**DNA ligase (DNAlig3), Drosophila melanogaster [Q9VG84]**

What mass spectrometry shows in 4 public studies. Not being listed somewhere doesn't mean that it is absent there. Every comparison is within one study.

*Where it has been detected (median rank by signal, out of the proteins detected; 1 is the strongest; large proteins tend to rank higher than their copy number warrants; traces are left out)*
* prepupa — no. 3700 of 6900 (1 study)
* larva — no. 3200 of 5000 (1 study)

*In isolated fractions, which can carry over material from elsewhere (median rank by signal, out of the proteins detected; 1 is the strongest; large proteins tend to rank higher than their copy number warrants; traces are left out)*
* Kc167 cells, nucleus — no. 1000 of 3600 (1 study)

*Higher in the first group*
* RpS3 heterozygous mutant vs wild type, in wing imaginal discs of third-instar larvae of Drosophila melanogaster: 1.6× (n=3)

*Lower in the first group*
* salm knockdown vs wild type, in indirect flight muscles of adult Drosophila melanogaster: 2.9× (n=2)
* additional heterozygous Xrp1 M2-73 mutation vs RpS3 heterozygous mutant alone, in wing imaginal discs of third-instar larvae of Drosophila melanogaster: 2.1× (n=3)